Title: Synechocystis sp. PCC 6803 in alginate hydrogel films versus suspension culture after 14 days (1 to 255 of 511)

Cells of the model cyanobacterium Synechocystis sp. PCC 6803 were either entrapped in thin calcium-alginate hydrogel films or grown as a liquid suspension. Both were kept in BG-11 medium at 30 °C under continuous light with 3% CO2 and compared after 14 days. Suspension cultures under these conditions gradually lose photosynthetic activity, whereas film-entrapped cells stay active for longer.

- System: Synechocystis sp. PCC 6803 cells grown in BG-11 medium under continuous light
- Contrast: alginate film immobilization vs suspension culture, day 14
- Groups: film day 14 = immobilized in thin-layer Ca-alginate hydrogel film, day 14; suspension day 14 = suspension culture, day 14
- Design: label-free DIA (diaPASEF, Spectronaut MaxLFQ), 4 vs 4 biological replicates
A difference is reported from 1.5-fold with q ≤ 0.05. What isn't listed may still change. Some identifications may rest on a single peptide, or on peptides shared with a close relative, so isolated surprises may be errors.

Of 2988 proteins compared, 328 were higher and 183 lower in “film day 14” than in “suspension day 14”.

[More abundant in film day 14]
slr0909 (Slr0909 protein): 30-fold, 4/4 agree; slr1634 (Slr1634 protein): 20-fold, 4/4 agree; sll1863 (Sll1863 protein): 16-fold, 4/4 agree; amiC (Negative aliphatic amidase regulator): 15-fold, 4/4 agree; slr0907 (Slr0907 protein): 12-fold, 4/4 agree; sll1862 (Sll1862 protein): 11-fold, 4/4 agree; sll1160 (Sll1160 protein): 11-fold, 4/4 agree; sll1549 (Sll1549 protein): 10-fold, 4/4 agree; sll1161 (Adenylate cyclase): 8.2-fold, 4/4 agree; chlB (Light-independent protochlorophyllide reductase subunit B): 7.9-fold, 4/4 agree; sll1426 (Sll1426 protein): 7.4-fold, 4/4 agree; cmpA (Bicarbonate-binding protein CmpA): 7.2-fold, 4/4 agree; sll1764 (Sll1764 protein): 7.2-fold, 4/4 agree; cmpC (Bicarbonate transport ATP-binding protein CmpC): 6.9-fold, 4/4 agree; sll0611 (Sll0611 protein): 6.2-fold, 4/4 agree; slr6050 (site-specific DNA-methyltransferase (adenine-specific)): 5.6-fold, 4/4 agree; cmpD (Bicarbonate transport ATP-binding protein CmpD): 5.1-fold, 4/4 agree; slr2119 (Slr2119 protein): 4.9-fold, 4/4 agree; slr0285 (Slr0285 protein): 4.7-fold, 4/4 agree; chlN (Light-independent protochlorophyllide reductase subunit N): 4.5-fold, 4/4 agree; sll0261 (Potassium channel): 4.4-fold, 4/4 agree; ssr2062 (Ssr2062 protein): 4.3-fold, 4/4 agree; slr0042 (Slr0042 protein): 4.3-fold, 4/4 agree; slr1764 (Uncharacterized protein slr1764): 4.2-fold, 4/4 agree; slr1512 (Slr1512 protein): 4.1-fold, 4/4 agree; slr1493 (Slr1493 protein): 4.1-fold, 4/4 agree.
slr0651 (Slr0651 protein): 4-fold, 4/4 agree; ssr1041 (Ssr1041 protein): 4-fold, 4/4 agree; slr0269 (Uncharacterized protein slr0269): 3.8-fold, 4/4 agree; phoA (Alkaline phosphatase): 3.8-fold, 4/4 agree; sll1369 (Sll1369 protein): 3.7-fold, 4/4 agree; sll0983 (Sll0983 protein): 3.5-fold, 4/4 agree; sll1552 (Sll1552 protein): 3.5-fold, 4/4 agree; slr0226 (Slr0226 protein): 3.5-fold, 4/4 agree; slr1681 (Slr1681 protein): 3.5-fold, 4/4 agree; slr0442 (Slr0442 protein): 3.5-fold, 4/4 agree; slr1257 (Slr1257 protein): 3.4-fold, 4/4 agree; pbsA1 (Heme oxygenase 1): 3.4-fold, 4/4 agree; sll0662 (Ferredoxin): 3.3-fold, 4/4 agree; mbpA (Site-specific DNA-methyltransferase (adenine-specific)): 3.3-fold, 4/4 agree; ggpS (Glucosylglycerol-phosphate synthase): 3.3-fold, 4/4 agree; nrdA (Ribonucleoside-diphosphate reductase subunit alpha): 3.2-fold, 4/4 agree; chlL (Light-independent protochlorophyllide reductase iron-sulfur ATP-binding protein): 3.2-fold, 4/4 agree; chlM (Magnesium-protoporphyrin O-methyltransferase): 3.1-fold, 4/4 agree; slr0655 (Slr0655 protein): 3.1-fold, 4/4 agree; sll0167 (Sll0167 protein): 3.1-fold, 4/4 agree; sll5026 (Sll5026 protein): 3-fold, 4/4 agree; slr0383 (Slr0383 protein): 3-fold, 4/4 agree; slr1789 (Slr1789 protein): 3-fold, 4/4 agree; sll1334 (histidine kinase): 2.9-fold, 4/4 agree; sll5033 (Sll5033 protein): 2.9-fold, 4/4 agree; sll5123 (Sll5123 protein): 2.9-fold, 4/4 agree.
slr1815 (Slr1815 protein): 2.9-fold, 4/4 agree; slr1182 (Slr1182 protein): 2.9-fold, 4/4 agree; sll0309 (Sll0309 protein): 2.9-fold, 4/4 agree; rsmB (Probable ribosomal RNA small subunit methyltransferase B): 2.9-fold, 4/4 agree; slr1507 (Slr1507 protein): 2.8-fold, 4/4 agree; ssl1464 (Ssl1464 protein): 2.8-fold, 4/4 agree; slr7102 (Slr7102 protein): 2.8-fold, 4/4 agree; slr1436 (Slr1436 protein): 2.8-fold, 4/4 agree; sll5002 (DUF4177 domain-containing protein): 2.8-fold, 4/4 agree; slr1929 (Slr1929 protein): 2.7-fold, 4/4 agree; sll0721 (Leukotoxin LtA): 2.7-fold, 4/4 agree; slr5073 (Uncharacterized protein): 2.7-fold, 4/4 agree; futA2 (Iron uptake protein A2): 2.7-fold, 4/4 agree; cpcL (Photosystem I-associated linker protein CpcL): 2.6-fold, 4/4 agree; ndhD3 (NADH dehydrogenase subunit 4): 2.6-fold, 4/4 agree; sll0733 (Sll0733 protein): 2.6-fold, 4/4 agree; hliC (High light-inducible protein HliC): 2.6-fold, 4/4 agree; ycf23 (Ycf23 protein): 2.6-fold, 4/4 agree; norA (Quinolene resistance protein NorA): 2.6-fold, 4/4 agree; sll0783 (Sll0783 protein): 2.6-fold, 4/4 agree; petF (Ferredoxin): 2.6-fold, 4/4 agree; ssl0353 (Ssl0353 protein): 2.6-fold, 4/4 agree; sll1268 (Sll1268 protein): 2.5-fold, 4/4 agree; cdsA (Phosphatidate cytidylyltransferase): 2.5-fold, 4/4 agree; slr1501 (Slr1501 protein): 2.5-fold, 4/4 agree; plsY (Glycerol-3-phosphate acyltransferase): 2.5-fold, 4/4 agree.
sll0777 (Sll0777 protein): 2.5-fold, 4/4 agree; slr1071 (Slr1071 protein): 2.5-fold, 4/4 agree; slr1670 (Slr1670 protein): 2.4-fold, 4/4 agree; sll6052 (Sll6052 protein): 2.4-fold, 4/4 agree; sll0537 (Putative ammonium transporter sll0537): 2.4-fold, 4/4 agree; hoxY (Hydrogenase small subunit): 2.4-fold, 4/4 agree; sll1247 (Uncharacterized protein sll1247): 2.4-fold, 4/4 agree; slr1288 (Slr1288 protein): 2.4-fold, 4/4 agree; slr1930 (Slr1930 protein): 2.4-fold, 4/4 agree; slr1039 (Slr1039 protein): 2.3-fold, 4/4 agree; ssl2559 (Ferredoxin): 2.3-fold, 4/4 agree; slr5078 (Slr5078 protein): 2.3-fold, 4/4 agree; slr5093 (Slr5093 protein): 2.3-fold, 4/4 agree; ssr1256 (Ssr1256 protein): 2.3-fold, 4/4 agree; sll0142 (Cation or drug efflux system protein): 2.3-fold, 4/4 agree; sll0992 (S-formylglutathione hydrolase): 2.3-fold, 4/4 agree; sll5030 (Sll5030 protein): 2.3-fold, 4/4 agree; sll7063 (CRISPR type III-associated protein domain-containing protein): 2.3-fold, 4/4 agree; cas1 (CRISPR-associated endonuclease Cas1): 2.2-fold, 4/4 agree; sll0654 (Alkaline phosphatase): 2.2-fold, 4/4 agree; bioB (Biotin synthase): 2.2-fold, 4/4 agree; slr0957 (Slr0957 protein): 2.2-fold, 4/4 agree; miaB (tRNA-2-methylthio-N(6)-dimethylallyladenosine synthase): 2.2-fold, 4/4 agree; slr5111 (Uncharacterized protein): 2.2-fold, 4/4 agree; sll7067 (Cas10/Cmr2 second palm domain-containing protein): 2.2-fold, 4/4 agree; icfA (carbonic anhydrase): 2.2-fold, 4/4 agree.
sll1734 (Sll1734 protein): 2.2-fold, 4/4 agree; menG (2-phytyl-1,4-naphtoquinone methyltransferase): 2.2-fold, 4/4 agree; sll0944 (Uncharacterized protein sll0944): 2.2-fold, 4/4 agree; sll0788 (Sll0788 protein): 2.2-fold, 4/4 agree; slr1788 (Slr1788 protein): 2.2-fold, 4/4 agree; sll7064 (TIGR03984 family CRISPR-associated protein): 2.2-fold, 4/4 agree; slr5126 (Uncharacterized protein): 2.1-fold, 4/4 agree; sll1891 (Sll1891 protein): 2.1-fold, 4/4 agree; slr1594 (PatA subfamily): 2.1-fold, 4/4 agree; slr1736 (Homogentisate phytyltransferase): 2.1-fold, 4/4 agree; slr1739 (Photosystem II reaction center Psb28 protein): 2.1-fold, 4/4 agree; sll1766 (Uncharacterized protein sll1766): 2.1-fold, 4/4 agree; slr0438 (Slr0438 protein): 2.1-fold, 4/4 agree; dfa1 (Diflavin flavoprotein A 1): 2.1-fold, 4/4 agree; sll1086 (Sll1086 protein): 2.1-fold, 4/4 agree; slr0309 (Uncharacterized methyltransferase slr0309): 2.1-fold, 4/4 agree; ssl1807 (Ssl1807 protein): 2.1-fold, 4/4 agree; chlP (Geranylgeranyl diphosphate reductase): 2.1-fold, 4/4 agree; desC (sn-1 stearoyl-lipid 9-desaturase): 2.1-fold, 4/4 agree; thiC (Phosphomethylpyrimidine synthase): 2.1-fold, 4/4 agree; sll7069 (Sll7069 protein): 2.1-fold, 4/4 agree; sll8017 (Uncharacterized protein): 2.1-fold, 4/4 agree; phaE (Poly(3-hydroxyalkanoate) polymerase subunit PhaE): 2.1-fold, 4/4 agree; hemD (uroporphyrinogen-III C-methyltransferase): 2.1-fold, 4/4 agree.

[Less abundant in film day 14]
slr1704 (Slr1704 protein): 20-fold, 4/4 agree; ssr2439 (Uncharacterized protein ssr2439): 12-fold, 4/4 agree; slr5088 (Slr5088 protein): 8.8-fold, 4/4 agree; cysT (Sulfate transport system permease protein CysT): 7.6-fold, 4/4 agree; cysA (Sulfate/thiosulfate import ATP-binding protein CysA): 7.5-fold, 4/4 agree; cysW (Sulfate transport system permease protein CysW): 7.2-fold, 4/4 agree; slr0753 (Uncharacterized transporter slr0753): 5.8-fold, 4/4 agree; slr5087 (Slr5087 protein): 5.8-fold, 4/4 agree; slr1708 (Lysostaphin): 5-fold, 4/4 agree; slr1282 (Transposase): 4-fold, 4/4 agree; sll1592 (NarL subfamily): 3.9-fold, 4/4 agree; sll1722 (Sll1722 protein): 3.9-fold, 4/4 agree; sll5086 (GntR family transcriptional regulatory protein): 3.8-fold, 4/4 agree; rbcX (RuBisCO chaperone RbcX): 3.7-fold, 4/4 agree; nlpD (Lipoprotein NlpD): 3.6-fold, 4/4 agree; sll1763 (Sll1763 protein): 3.2-fold, 3/3 agree; slr7057 (HNH nuclease domain-containing protein): 3.1-fold, 3/3 agree; sbpA (Sulfate-binding protein): 3-fold, 4/4 agree; kdpC (Potassium-transporting ATPase KdpC subunit): 2.9-fold, 4/4 agree; kdpB (Potassium-transporting ATPase ATP-binding subunit): 2.9-fold, 4/4 agree.
sll0761 (Sll0761 protein): 2.9-fold, 4/4 agree; kdpD (Putative sensor protein KdpD): 2.8-fold, 4/4 agree; spoIID (Sporulation protein SpoIID): 2.7-fold, 4/4 agree; sll1590 (histidine kinase): 2.7-fold, 4/4 agree; hsp17 (16.6 kDa small heat shock protein, molecular chaperon): 2.7-fold, 4/4 agree; kdpA (Potassium-transporting ATPase potassium-binding subunit): 2.6-fold, 4/4 agree; slr1912 (Anti-sigma factor antagonist): 2.6-fold, 4/4 agree; thrC (Threonine synthase): 2.6-fold, 4/4 agree; rpsS (Small ribosomal subunit protein uS19): 2.6-fold, 4/4 agree; slr1522 (Transposase): 2.6-fold, 4/4 agree; slr1305 (Regulatory components of sensory transduction system): 2.5-fold, 4/4 agree; arcC (Carbamate kinase): 2.5-fold, 4/4 agree; slr1906 (Slr1906 protein): 2.4-fold, 4/4 agree; slr2121 (Kynurenine formamidase): 2.4-fold, 4/4 agree; slr1300 (Uncharacterized protein slr1300): 2.4-fold, 4/4 agree; sll1511 (Sll1511 protein): 2.3-fold, 4/4 agree; groES (Co-chaperonin GroES): 2.3-fold, 4/4 agree; slr1805 (histidine kinase): 2.3-fold, 4/4 agree; sll1752 (Sll1752 protein): 2.3-fold, 4/4 agree; slr0351 (Slr0351 protein): 2.3-fold, 4/4 agree.
rpoD (RNA polymerase sigma factor): 2.3-fold, 4/4 agree; ssr2317 (Ssr2317 protein): 2.2-fold, 4/4 agree; ccmN (Carboxysome assembly protein CcmN): 2.2-fold, 4/4 agree; petC1 (Cytochrome b6-f complex iron-sulfur subunit 1): 2.2-fold, 4/4 agree; sll5084 (Sll5084 protein): 2.2-fold, 4/4 agree; ssr3189 (Ssr3189 protein): 2.1-fold, 4/4 agree; cas2-1 (CRISPR-associated endoribonuclease Cas2 1): 2.1-fold, 4/4 agree; slr0059 (Slr0059 protein): 2.1-fold, 4/4 agree; slr0487 (Slr0487 protein): 2.1-fold, 4/4 agree; slr1682 (Transposase): 2.1-fold, 2/2 agree; glpK (Glycerol kinase): 2.1-fold, 4/4 agree; truA (tRNA pseudouridine synthase A): 2.1-fold, 4/4 agree; slr6040 (Two-component response regulator): 2.1-fold, 4/4 agree; slr0418 (Slr0418 protein): 2.1-fold, 4/4 agree; ndhD2 (NAD(P)H-quinone oxidoreductase chain 4-2): 2.1-fold, 4/4 agree; slr0955 (Uncharacterized tRNA/rRNA methyltransferase slr0955): 2-fold, 4/4 agree; slr0797 (Cation-transporting ATPase E1-E2 ATPase): 2-fold, 4/4 agree; ycf45 (Ycf45 protein): 2-fold, 4/4 agree; slr0992 (Putative tRNA (cytidine(34)-2'-O)-methyltransferase): 2-fold, 4/4 agree; fni (Isopentenyl-diphosphate delta-isomerase): 2-fold, 4/4 agree.
sll0264 (Sll0264 protein): 2-fold, 4/4 agree; mutS2 (Endonuclease MutS2): 2-fold, 4/4 agree; hik34 (Sensor histidine kinase Hik34): 2-fold, 4/4 agree; slr0771 (Slr0771 protein): 1.9-fold, 4/4 agree; ssr2554 (Ssr2554 protein): 1.9-fold, 4/4 agree; tilS (tRNA(Ile)-lysidine synthase): 1.9-fold, 4/4 agree; slr0152 (Serine/threonine protein kinase): 1.9-fold, 4/4 agree; groEL1 (Chaperonin GroEL 1): 1.9-fold, 4/4 agree; ccmM (Carboxysome assembly protein CcmM): 1.9-fold, 4/4 agree; ssl0483 (Ssl0483 protein): 1.9-fold, 4/4 agree; crhR (RNA helicase CrhR): 1.9-fold, 4/4 agree; sll1982 (Transposase): 1.9-fold, 4/4 agree; sll1586 (Sll1586 protein): 1.9-fold, 4/4 agree; trhO (tRNA uridine(34) hydroxylase): 1.9-fold, 4/4 agree; smf (Protein Smf): 1.9-fold, 4/4 agree; rplF (Large ribosomal subunit protein uL6): 1.9-fold, 4/4 agree; narB (Nitrate reductase): 1.9-fold, 4/4 agree; sll0789 (OmpR subfamily): 1.8-fold, 4/4 agree; sll1555 (histidine kinase): 1.8-fold, 4/4 agree; slr0358 (Slr0358 protein): 1.8-fold, 4/4 agree.
slr0359 (Slr0359 protein): 1.8-fold, 4/4 agree; slr2031 (Sigma factor SibG regulation protein RsbU): 1.8-fold, 4/4 agree; pth (Peptidyl-tRNA hydrolase): 1.8-fold, 4/4 agree; slr1840 (Uncharacterized protein slr1840): 1.8-fold, 4/4 agree; infB (Translation initiation factor IF-2): 1.8-fold, 4/4 agree; slr1343 (Slr1343 protein): 1.8-fold, 4/4 agree; rimI (Ribosomal-protein-alanine acetyltransferase): 1.8-fold, 4/4 agree; slr2118 (Slr2118 protein): 1.8-fold, 4/4 agree; rnj (Ribonuclease J): 1.8-fold, 4/4 agree; slr0195 (Slr0195 protein): 1.8-fold, 4/4 agree; ccmL (Carboxysome shell vertex protein CcmL): 1.8-fold, 4/4 agree; sll0528 (Putative zinc metalloprotease sll0528): 1.8-fold, 4/4 agree; sll1515 (Sll1515 protein): 1.8-fold, 4/4 agree; slr1885 (bis(5'-nucleosyl)-tetraphosphatase (symmetrical)): 1.8-fold, 4/4 agree; ruvC (Crossover junction endodeoxyribonuclease RuvC): 1.8-fold, 4/4 agree; truB (tRNA pseudouridine synthase B): 1.8-fold, 4/4 agree; slr0112 (Slr0112 protein): 1.8-fold, 4/4 agree; hemF (Oxygen-dependent coproporphyrinogen-III oxidase): 1.7-fold, 4/4 agree; slr0770 (Slr0770 protein): 1.7-fold, 4/4 agree; slr1472 (Slr1472 protein): 1.7-fold, 4/4 agree.
slr1608 (Uncharacterized protein slr1608): 1.7-fold, 4/4 agree; slr1259 (Slr1259 protein): 1.7-fold, 4/4 agree; dnaJ2 (Chaperone protein DnaJ 2): 1.7-fold, 4/4 agree; sll0225 (Sll0225 protein): 1.7-fold, 4/4 agree; htpG (Heat shock protein): 1.7-fold, 4/4 agree; slr1853 (Slr1853 protein): 1.7-fold, 4/4 agree; slr5071 (HTH cro/C1-type domain-containing protein): 1.7-fold, 4/4 agree; sll1717 (Sll1717 protein): 1.7-fold, 4/4 agree; ssl1326 (Ssl1326 protein): 1.7-fold, 4/4 agree; slr1690 (Slr1690 protein): 1.7-fold, 4/4 agree; lysC (Aspartokinase): 1.7-fold, 4/4 agree; birA (Biotin [acetyl-CoA-carboxylase] ligase): 1.7-fold, 4/4 agree; nifS (cysteine desulfurase): 1.7-fold, 4/4 agree; slr7025 (Slr7025 protein): 1.7-fold, 4/4 agree; slr0338 (Slr0338 protein): 1.7-fold, 4/4 agree; cbiJ (Cobalt-precorrin-6A reductase): 1.7-fold, 4/4 agree; rplB (Large ribosomal subunit protein uL2): 1.7-fold, 4/4 agree; slr0111 (Slr0111 protein): 1.7-fold, 4/4 agree; sll1725 (ABC transporter): 1.7-fold, 4/4 agree; lipB (Octanoyltransferase): 1.7-fold, 4/4 agree.
sll0428 (Sll0428 protein): 1.7-fold, 4/4 agree; rplM (Large ribosomal subunit protein uL13): 1.7-fold, 4/4 agree; ssr3532 (Ssr3532 protein): 1.7-fold, 4/4 agree; sll0572 (Sll0572 protein): 1.7-fold, 4/4 agree; sll1527 (Sll1527 protein): 1.7-fold, 4/4 agree; slr1023 (Slr1023 protein): 1.7-fold, 4/4 agree; dus1 (Probable tRNA-dihydrouridine synthase 1): 1.7-fold, 4/4 agree.

Much of this difference comes from changes that build up in the suspension culture over two weeks, since suspension cells at day 1 already resemble film cells for a large part of the pattern. Suspension cells at day 14 carry more sulfate-uptake proteins (CysA, CysT, CysW, SbpA) and Kdp potassium-uptake subunits. Film cells keep higher levels of the bicarbonate transporter subunits CmpA, CmpC and CmpD and of the light-independent protochlorophyllide reductase subunits ChlB and ChlN.